Protein OPG191 (OPG191), Vaccinia virus

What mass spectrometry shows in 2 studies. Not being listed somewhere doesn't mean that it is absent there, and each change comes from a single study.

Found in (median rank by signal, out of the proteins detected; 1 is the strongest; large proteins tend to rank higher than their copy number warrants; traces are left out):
  HFFF-TERT fibroblasts (Homo sapiens with Vaccinia virus); rank 4500 of 7200 (1 study)

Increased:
  human HFFF-TERT fibroblasts | vaccinia virus 4 h vs 18 h mock | 4.9× (n=3)
  human HFFF-TERT fibroblasts | vaccinia virus 6 h vs 18 h mock | 11× (n=3)
  human HFFF-TERT fibroblasts | vaccinia virus 8 h vs 18 h mock | 14× (n=3)
  human HFFF-TERT fibroblasts | vaccinia virus 12 h vs 18 h mock | 14× (n=3); this study has 2 more such comparisons
  human PANC-1 pancreatic carcinoma cells | vvDD-IL15 vaccinia virus infection vs mock | 2.5× (n=4)
  human PANC-1 pancreatic carcinoma cells | vvDD-IL2 vaccinia virus infection vs mock | 2.4× (n=4)